orf19.10856 Mitochondrial 54S ribosomal protein YmL23, Candida albicans [Q5A8Y6]

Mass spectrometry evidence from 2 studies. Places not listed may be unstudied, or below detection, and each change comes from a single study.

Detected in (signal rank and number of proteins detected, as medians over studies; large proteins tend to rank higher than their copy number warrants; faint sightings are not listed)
  cultured cells [#1400 of 3300 (1 study)]
  bone marrow-derived macrophages (Mus musculus with Candida albicans) [#4500 of 9300 (1 study)]

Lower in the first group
  Lee medium vs YNB minimal medium [Candida albicans SC5314 cells]: 3.7× (n=4)